# TUBB2B, Tubulin beta chain in Equus caballus [A0A5F5PM22]

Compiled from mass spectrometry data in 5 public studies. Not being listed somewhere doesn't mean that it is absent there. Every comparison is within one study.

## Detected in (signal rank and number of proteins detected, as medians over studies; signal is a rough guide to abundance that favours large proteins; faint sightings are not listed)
- myofibroblasts | rank 580 of 3200 (1 study)
- right ventricle | rank 700 of 4600 (1 study)
- right atrium | rank 800 of 3900 (2 studies, 510 to 1100)
- left ventricle | rank 1200 of 3600 (2 studies, 660 to 1600)
- left atrium | rank 1100 of 3100 (3 studies, 540 to 1400)
- superficial digital flexor tendon | rank 1500 of 4600 (1 study)
- common digital extensor tendon | rank 1500 of 3800 (1 study)
- deep digital flexor tendon | rank 1500 of 3900 (1 study)